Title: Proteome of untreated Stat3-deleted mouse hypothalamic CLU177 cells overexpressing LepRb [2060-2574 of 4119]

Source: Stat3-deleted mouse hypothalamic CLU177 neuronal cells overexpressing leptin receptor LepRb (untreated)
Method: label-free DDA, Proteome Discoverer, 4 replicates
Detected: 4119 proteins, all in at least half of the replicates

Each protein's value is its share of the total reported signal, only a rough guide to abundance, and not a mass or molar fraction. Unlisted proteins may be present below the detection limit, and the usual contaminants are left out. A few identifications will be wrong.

2060. Pbdc1 — 38 ppm
2061. Dpp9 — 38 ppm
2062. Ddx50 — 38 ppm
2063. Pbrm1 — 38 ppm
2064. Unc119b — 38 ppm
2065. Arf1 — 38 ppm
2066. Mrps9 — 38 ppm
2067. Abcb1b — 38 ppm
2068. Mphosph10 — 38 ppm
2069. Mtco1 — 37 ppm
2070. Naa20 — 37 ppm
2071. Prps2 — 37 ppm
2072. Thoc5 — 37 ppm
2073. Ube2h — 37 ppm
2074. Noc4l — 37 ppm
2075. Emc3 — 37 ppm
2076. Enoph1 — 37 ppm
2077. Uba3 — 37 ppm
2078. Washc1 — 37 ppm
2079. Pole — 37 ppm
2080. Ipo11 — 37 ppm
2081. Coro7 — 37 ppm
2082. Chaf1b — 37 ppm
2083. Hip1 — 37 ppm
2084. Eif2ak2 — 37 ppm
2085. Usp19 — 37 ppm
2086. Camk1 — 37 ppm
2087. Nudt9 — 37 ppm
2088. Ppp3ca — 37 ppm
2089. Acp1 — 37 ppm
2090. Dnajb6 — 37 ppm
2091. Ube2s — 37 ppm
2092. Bri3bp — 37 ppm
2093. Mavs — 37 ppm
2094. Paip1 — 36 ppm
2095. Rad50 — 36 ppm
2096. Tial1 — 36 ppm
2097. Acsl3 — 36 ppm
2098. Glipr2 — 36 ppm
2099. Nck1 — 36 ppm
2100. Tfip11 — 36 ppm
2101. Aarsd1 — 36 ppm
2102. Ripk1 — 36 ppm
2103. Hs1bp3 — 36 ppm
2104. Dhx30 — 36 ppm
2105. Kdm3b — 36 ppm
2106. Dcakd — 36 ppm
2107. Ptcd3 — 36 ppm
2108. Arhgef40 — 36 ppm
2109. Mov10 — 36 ppm
2110. Cox6b1 — 36 ppm
2111. Hook3 — 36 ppm
2112. Hdhd2 — 36 ppm
2113. Pdcd5 — 36 ppm
2114. Myo1e — 36 ppm
2115. Asap1 — 36 ppm
2116. Mia3 — 36 ppm
2117. Mcts1 — 36 ppm
2118. Pwp2 — 36 ppm
2119. Nqo2 — 36 ppm
2120. Rpl22l1 — 36 ppm
2121. Mcmbp — 36 ppm
2122. Ralb — 35 ppm
2123. Srp14 — 35 ppm
2124. Nol11 — 35 ppm
2125. Zc3h18 — 35 ppm
2126. Ap3s1 — 35 ppm
2127. Dhrs1 — 35 ppm
2128. Arih1 — 35 ppm
2129. Irf2bpl — 35 ppm
2130. Strn — 35 ppm
2131. Phf5a — 35 ppm
2132. Bles03 — 35 ppm
2133. Erlin2 — 35 ppm
2134. Add1 — 35 ppm
2135. Scamp3 — 35 ppm
2136. Dnajc3 — 35 ppm
2137. Qtrt1 — 35 ppm
2138. Rab5a — 35 ppm
2139. Sh3glb2 — 35 ppm
2140. Kdm5a — 35 ppm
2141. Otud4 — 35 ppm
2142. Chmp2b — 35 ppm
2143. Acad9 — 34 ppm
2144. Dhodh — 34 ppm
2145. Zc3h14 — 34 ppm
2146. Fkbp1a — 34 ppm
2147. Soat1 — 34 ppm
2148. Hspa13 — 34 ppm
2149. Uqcrb — 34 ppm
2150. Iws1 — 34 ppm
2151. Lactb2 — 34 ppm
2152. Uqcrq — 34 ppm
2153. Ppp1r14b — 34 ppm
2154. Cpox — 34 ppm
2155. Adissp — 34 ppm
2156. Smc6 — 34 ppm
2157. Napg — 34 ppm
2158. Mdc1 — 34 ppm
2159. Ubqln4 — 34 ppm
2160. Zc3h11a — 34 ppm
2161. Neo1 — 34 ppm
2162. Mtx1 — 34 ppm
2163. Dnttip2 — 34 ppm
2164. Plekho2 — 34 ppm
2165. Nup188 — 34 ppm
2166. Cactin — 34 ppm
2167. Ppil2 — 34 ppm
2168. Gphn — 34 ppm
2169. Ak3 — 34 ppm
2170. Mad1l1 — 33 ppm
2171. Dnajb4 — 33 ppm
2172. Kntc1 — 33 ppm
2173. Osbpl9 — 33 ppm
2174. Trip13 — 33 ppm
2175. Tax1bp1 — 33 ppm
2176. Rnf2 — 33 ppm
2177. Wdr75 — 33 ppm
2178. Ddx54 — 33 ppm
2179. Polr2g — 33 ppm
2180. Cd81 — 33 ppm
2181. Aldh16a1 — 33 ppm
2182. Nudt16l1 — 33 ppm
2183. Exoc6b — 33 ppm
2184. Ilkap — 33 ppm
2185. Nt5c — 33 ppm
2186. Ubxn6 — 33 ppm
2187. Ndufb11 — 33 ppm
2188. Cwf19l1 — 33 ppm
2189. Elac2 — 33 ppm
2190. Nedd8 — 33 ppm
2191. Wasl — 33 ppm
2192. Rbm27 — 33 ppm
2193. Clptm1 — 33 ppm
2194. Rhog — 33 ppm
2195. Ptk2 — 33 ppm
2196. Pfn2 — 33 ppm
2197. Nob1 — 32 ppm
2198. Elp2 — 32 ppm
2199. Anxa8 — 32 ppm
2200. Rcn2 — 32 ppm
2201. Lsm14a — 32 ppm
2202. Pfkp — 32 ppm
2203. Scyl2 — 32 ppm
2204. Aurkb — 32 ppm
2205. Ddah1 — 32 ppm
2206. Acsl4 — 32 ppm
2207. Akap1 — 32 ppm
2208. Thoc1 — 32 ppm
2209. Epb41l1 — 32 ppm
2210. Timeless — 32 ppm
2211. Septin10 — 32 ppm
2212. Cep55 — 32 ppm
2213. Gpx4 — 32 ppm
2214. Ddx24 — 32 ppm
2215. Sypl1 — 32 ppm
2216. Q9D937 (Uncharacterized protein C11orf98 homolog) — 32 ppm
2217. Impact — 32 ppm
2218. Gtf2e1 — 31 ppm
2219. Inppl1 — 31 ppm
2220. Col6a2 — 31 ppm
2221. P3h4 — 31 ppm
2222. Myo5a — 31 ppm
2223. Tm9sf4 — 31 ppm
2224. Ddi2 — 31 ppm
2225. Ncs1 — 31 ppm
2226. Gadd45gip1 — 31 ppm
2227. Rpp30 — 31 ppm
2228. Chmp5 — 31 ppm
2229. Pofut2 — 31 ppm
2230. Rbm15 — 31 ppm
2231. Ppp2ca — 31 ppm
2232. Rnf20 — 31 ppm
2233. Thoc6 — 31 ppm
2234. Nras — 31 ppm
2235. Kpna1 — 31 ppm
2236. Dpm1 — 31 ppm
2237. Las1l — 31 ppm
2238. Trim47 — 31 ppm
2239. Dhx29 — 31 ppm
2240. Slirp — 31 ppm
2241. Aaas — 31 ppm
2242. Nradd — 31 ppm
2243. Nubp1 — 30 ppm
2244. Spcs3 — 30 ppm
2245. Ccdc43 — 30 ppm
2246. Prc1 — 30 ppm
2247. Cnot2 — 30 ppm
2248. Bub1b — 30 ppm
2249. Acbd3 — 30 ppm
2250. Lnpk — 30 ppm
2251. Pqbp1 — 30 ppm
2252. Ints3 — 30 ppm
2253. Mta1 — 30 ppm
2254. Brd4 — 30 ppm
2255. Apip — 30 ppm
2256. Gna11 — 30 ppm
2257. Zranb2 — 30 ppm
2258. Q6PIU9 (Uncharacterized protein FLJ45252 homolog) — 30 ppm
2259. Golim4 — 30 ppm
2260. Slc25a25 — 30 ppm
2261. Poglut2 — 30 ppm
2262. Mfap1b — 30 ppm
2263. Tubal3 — 30 ppm
2264. Ufc1 — 30 ppm
2265. Nudt2 — 30 ppm
2266. Plch1 — 30 ppm
2267. Gsk3b — 30 ppm
2268. Gprc5a — 30 ppm
2269. Aspscr1 — 30 ppm
2270. Nr3c1 — 30 ppm
2271. Cdc16 — 30 ppm
2272. Ube3c — 30 ppm
2273. Sorbs2 — 30 ppm
2274. Slc7a5 — 30 ppm
2275. Aldh7a1 — 30 ppm
2276. Grem1 — 30 ppm
2277. Ddx41 — 30 ppm
2278. Apbb1ip — 29 ppm
2279. Rad23a — 29 ppm
2280. Nup88 — 29 ppm
2281. Abcc1 — 29 ppm
2282. Rif1 — 29 ppm
2283. Slc1a5 — 29 ppm
2284. Dpy30 — 29 ppm
2285. Msto1 — 29 ppm
2286. Pakap — 29 ppm
2287. Selenof — 29 ppm
2288. Camk2g — 29 ppm
2289. Arfgap1 — 29 ppm
2290. Scfd2 — 29 ppm
2291. Sorbs3 — 29 ppm
2292. Gnai3 — 29 ppm
2293. Mrps31 — 29 ppm
2294. Snx27 — 29 ppm
2295. Trmt1 — 29 ppm
2296. Prkra — 29 ppm
2297. Htra2 — 29 ppm
2298. Toe1 — 29 ppm
2299. Fndc3b — 29 ppm
2300. Ifitm3 — 29 ppm
2301. Rab9a — 29 ppm
2302. Rbx1 — 29 ppm
2303. Cstf3 — 28 ppm
2304. Faf1 — 28 ppm
2305. Col5a1 — 28 ppm
2306. Iars2 — 28 ppm
2307. Snap23 — 28 ppm
2308. Spast — 28 ppm
2309. Qrich1 — 28 ppm
2310. Ube3a — 28 ppm
2311. Alkbh3 — 28 ppm
2312. Echdc1 — 28 ppm
2313. Ptpra — 28 ppm
2314. Dctn3 — 28 ppm
2315. Nosip — 28 ppm
2316. Exosc8 — 28 ppm
2317. Lsg1 — 28 ppm
2318. Tacc3 — 28 ppm
2319. Ahsa2 — 28 ppm
2320. Vps35l — 28 ppm
2321. Mcu — 28 ppm
2322. Sec11a — 28 ppm
2323. Ltn1 — 28 ppm
2324. Prpf38a — 28 ppm
2325. Fam107b — 28 ppm
2326. Uqcr10 — 28 ppm
2327. Gga1 — 28 ppm
2328. Flot1 — 28 ppm
2329. Strn4 — 28 ppm
2330. Pcm1 — 27 ppm
2331. Armc6 — 27 ppm
2332. Rragc — 27 ppm
2333. Scarb1 — 27 ppm
2334. Ubxn4 — 27 ppm
2335. Mrps23 — 27 ppm
2336. Mak16 — 27 ppm
2337. Lig3 — 27 ppm
2338. Plin2 — 27 ppm
2339. Xrcc6 — 27 ppm
2340. Npc2 — 27 ppm
2341. Emg1 — 27 ppm
2342. Dynlt1 — 27 ppm
2343. Rprd1a — 27 ppm
2344. Exoc1 — 27 ppm
2345. Mrpl1 — 27 ppm
2346. Mrps7 — 27 ppm
2347. Bcl2l13 — 27 ppm
2348. Myadm — 27 ppm
2349. Trmt10c — 27 ppm
2350. Rpl7l1 — 27 ppm
2351. Preb — 27 ppm
2352. Mettl1 — 27 ppm
2353. Cnbp — 27 ppm
2354. Specc1l — 27 ppm
2355. Spag7 — 27 ppm
2356. Vps28 — 27 ppm
2357. Cav2 — 27 ppm
2358. Prune1 — 26 ppm
2359. Anapc4 — 26 ppm
2360. Ap1s1 — 26 ppm
2361. Glyr1 — 26 ppm
2362. Rnaseh2a — 26 ppm
2363. Hibch — 26 ppm
2364. Mecr — 26 ppm
2365. Srp9 — 26 ppm
2366. Ngdn — 26 ppm
2367. Phf6 — 26 ppm
2368. Spag9 — 26 ppm
2369. Rbfox2 — 26 ppm
2370. Yrdc — 26 ppm
2371. Fmn1 — 26 ppm
2372. Elp3 — 26 ppm
2373. Il6st — 26 ppm
2374. Ppm1b — 26 ppm
2375. Emc8 — 26 ppm
2376. Eif1a — 26 ppm
2377. Arhgef18 — 26 ppm
2378. Sdc2 — 26 ppm
2379. Agfg1 — 26 ppm
2380. Lemd3 — 26 ppm
2381. Trmt2a — 26 ppm
2382. Ephx1 — 26 ppm
2383. Decr1 — 26 ppm
2384. Pkn2 — 26 ppm
2385. RtcA — 26 ppm
2386. Cdipt — 26 ppm
2387. Tmco1 — 26 ppm
2388. Osbp — 26 ppm
2389. Mpc2 — 26 ppm
2390. Fstl1 — 26 ppm
2391. Atp6v1g1 — 25 ppm
2392. Ostc — 25 ppm
2393. Abhd12 — 25 ppm
2394. Cmtr1 — 25 ppm
2395. Sap30bp — 25 ppm
2396. Mrps35 — 25 ppm
2397. Ncapg2 — 25 ppm
2398. Rer1 — 25 ppm
2399. Cdc34 — 25 ppm
2400. Lep — 25 ppm
2401. Pold1 — 25 ppm
2402. Ndufb3 — 25 ppm
2403. Ppp2r2d — 25 ppm
2404. Ndufa7 — 25 ppm
2405. Ist1 — 25 ppm
2406. Nol6 — 25 ppm
2407. Apool — 25 ppm
2408. Mpst — 25 ppm
2409. Kdm1a — 25 ppm
2410. Safb2 — 25 ppm
2411. Mrpl13 — 25 ppm
2412. Nsa2 — 25 ppm
2413. Syne3 — 25 ppm
2414. Vps25 — 25 ppm
2415. Naxd — 25 ppm
2416. Mbnl1 — 25 ppm
2417. Snx18 — 25 ppm
2418. Renbp — 25 ppm
2419. Anapc2 — 25 ppm
2420. Nelfcd — 25 ppm
2421. Map6 — 25 ppm
2422. Hspbap1 — 25 ppm
2423. Wwc2 — 25 ppm
2424. Srgap2 — 25 ppm
2425. Src — 25 ppm
2426. Psmg1 — 24 ppm
2427. Hbs1l — 24 ppm
2428. Mrps26 — 24 ppm
2429. Llgl1 — 24 ppm
2430. Map2k4 — 24 ppm
2431. Ldhb — 24 ppm
2432. Steap3 — 24 ppm
2433. Cdh11 — 24 ppm
2434. Ppp4c — 24 ppm
2435. Parp3 — 24 ppm
2436. Rabgap1 — 24 ppm
2437. Ppp1r13l — 24 ppm
2438. Ndufs7 — 24 ppm
2439. Casc3 — 24 ppm
2440. Nid1 — 24 ppm
2441. Specc1 — 24 ppm
2442. Rnf213 — 24 ppm
2443. Pnkp — 24 ppm
2444. Rab3gap2 — 24 ppm
2445. Sdhc — 24 ppm
2446. Wdr70 — 24 ppm
2447. Stt3b — 24 ppm
2448. Appl1 — 24 ppm
2449. Ndufs4 — 24 ppm
2450. Igsf8 — 24 ppm
2451. Ap2s1 — 24 ppm
2452. Uck2 — 24 ppm
2453. Itsn1 — 24 ppm
2454. Wdr33 — 23 ppm
2455. Commd2 — 23 ppm
2456. Cdc23 — 23 ppm
2457. Necap1 — 23 ppm
2458. Fblim1 — 23 ppm
2459. Gins4 — 23 ppm
2460. Ptprk — 23 ppm
2461. Smap1 — 23 ppm
2462. Akt1 — 23 ppm
2463. Ranbp6 — 23 ppm
2464. Ado — 23 ppm
2465. Vti1b — 23 ppm
2466. Ndc80 — 23 ppm
2467. Tatdn1 — 23 ppm
2468. Mmp14 — 23 ppm
2469. Dcun1d5 — 23 ppm
2470. Spats2 — 23 ppm
2471. Yap1 — 23 ppm
2472. Rcor1 — 23 ppm
2473. Nmd3 — 23 ppm
2474. Smpd4 — 23 ppm
2475. Tk1 — 23 ppm
2476. Gba1 — 23 ppm
2477. App — 23 ppm
2478. Nfix — 23 ppm
2479. Adi1 — 22 ppm
2480. Degs1 — 22 ppm
2481. Scd2 — 22 ppm
2482. Wrnip1 — 22 ppm
2483. Rnf114 — 22 ppm
2484. Prkar2b — 22 ppm
2485. Ergic3 — 22 ppm
2486. Tm9sf1 — 22 ppm
2487. Dennd4c — 22 ppm
2488. Slc12a4 — 22 ppm
2489. Arl2 — 22 ppm
2490. Pum2 — 22 ppm
2491. Psmf1 — 22 ppm
2492. Rrp1b — 22 ppm
2493. Usp10 — 22 ppm
2494. Ndufs5 — 22 ppm
2495. Tjp2 — 22 ppm
2496. Blvrb — 22 ppm
2497. Tmem167a — 22 ppm
2498. Dck — 22 ppm
2499. Tmed1 — 22 ppm
2500. Slx9 — 22 ppm
2501. Itgb5 — 22 ppm
2502. Notch2 — 22 ppm
2503. Chmp2a — 22 ppm
2504. Dnajc21 — 22 ppm
2505. Polr1b — 22 ppm
2506. Utp6 — 22 ppm
2507. Gpkow — 22 ppm
2508. Ctr9 — 22 ppm
2509. Rab5b — 22 ppm
2510. Gtf2b — 22 ppm
2511. Golph3 — 22 ppm
2512. Slc6a6 — 22 ppm
2513. Ccdc93 — 22 ppm
2514. Slc2a1 — 22 ppm
2515. Lias — 22 ppm
2516. Map4k5 — 22 ppm
2517. Lamtor3 — 22 ppm
2518. Exosc9 — 22 ppm
2519. Tbcd — 22 ppm
2520. Bak1 — 22 ppm
2521. Slain2 — 22 ppm
2522. Xrcc1 — 22 ppm
2523. Nop10 — 22 ppm
2524. Ubl7 — 22 ppm
2525. Apoo — 21 ppm
2526. Sbno1 — 21 ppm
2527. Rab23 — 21 ppm
2528. Lztfl1 — 21 ppm
2529. Arhgef1 — 21 ppm
2530. Tsen34 — 21 ppm
2531. Diaph2 — 21 ppm
2532. Ctps2 — 21 ppm
2533. Rdh11 — 21 ppm
2534. Rbm7 — 21 ppm
2535. Ddx10 — 21 ppm
2536. Nudt5 — 21 ppm
2537. Atg5 — 21 ppm
2538. Ehbp1l1 — 21 ppm
2539. Mrpl17 — 21 ppm
2540. Ppig — 21 ppm
2541. Ncapd3 — 21 ppm
2542. Wdr4 — 21 ppm
2543. Kras — 21 ppm
2544. Med30 — 21 ppm
2545. Mvb12a — 21 ppm
2546. Lrch3 — 21 ppm
2547. Nmral1 — 21 ppm
2548. Nr2f2 — 21 ppm
2549. Poldip2 — 21 ppm
2550. Ndufb8 — 21 ppm
2551. Jmjd6 — 21 ppm
2552. Micall2 — 21 ppm
2553. Prrc2b — 21 ppm
2554. Cers5 — 21 ppm
2555. Unc45a — 21 ppm
2556. Mrpl40 — 21 ppm
2557. Utp11 — 21 ppm
2558. Bcat2 — 21 ppm
2559. Mrpl39 — 20 ppm
2560. Ttc1 — 20 ppm
2561. Cdc42ep1 — 20 ppm
2562. Nusap1 — 20 ppm
2563. Ifrd1 — 20 ppm
2564. Pml — 20 ppm
2565. Srsf9 — 20 ppm
2566. Slc4a7 — 20 ppm
2567. Col3a1 — 20 ppm
2568. Ezh2 — 20 ppm
2569. Cst3 — 20 ppm
2570. Rab8a — 20 ppm
2571. Fpgs — 20 ppm
2572. Ddx49 — 20 ppm
2573. Chlsn — 20 ppm
2574. Gpc1 — 20 ppm